# Thioredoxin domain-containing protein (TCDM_14035), Trypanosoma cruzi

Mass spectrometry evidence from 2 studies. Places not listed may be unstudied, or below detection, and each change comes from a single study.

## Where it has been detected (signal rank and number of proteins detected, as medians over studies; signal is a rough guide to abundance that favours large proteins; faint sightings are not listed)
* cultured cells: rank 1600 of 3400 (2 studies)
* cultured cells (Trypanosoma cruzi with Rattus norvegicus): rank 1600 of 3100 (1 study)

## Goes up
* metacyclic trypomastigotes vs epimastigotes [Trypanosoma cruzi Sylvio X10 metacyclic trypomastigotes purified from culture vs Trypanosoma cruzi Sylvio X10 epimastigotes from axenic culture]: 2.2x (n=4)
* cell-derived trypomastigotes vs epimastigotes [Trypanosoma cruzi Sylvio X10 cell culture-derived trypomastigotes from infected H9-C2 cardiomyocyte cultures vs Trypanosoma cruzi Sylvio X10 epimastigotes from axenic culture]: 2.1x (n=4)